**LOC_Os12g31830 (Hydrolase, carbon-nitrogen family protein, expressed), Oryza sativa [Q2QQ94]**

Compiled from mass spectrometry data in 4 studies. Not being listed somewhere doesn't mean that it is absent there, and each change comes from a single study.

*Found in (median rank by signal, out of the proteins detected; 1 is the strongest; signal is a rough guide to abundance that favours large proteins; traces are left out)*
leaf (Oryza sativa with Magnaporthe oryzae)  no. 1200 of 2300 (1 study)
shoot  no. 2300 of 4300 (1 study)
leaf  no. 2800 of 6200 (3 studies, 1600 to 5000)
shoot (Oryza sativa with Rhizoctonia solani)  no. 2500 of 4300 (1 study)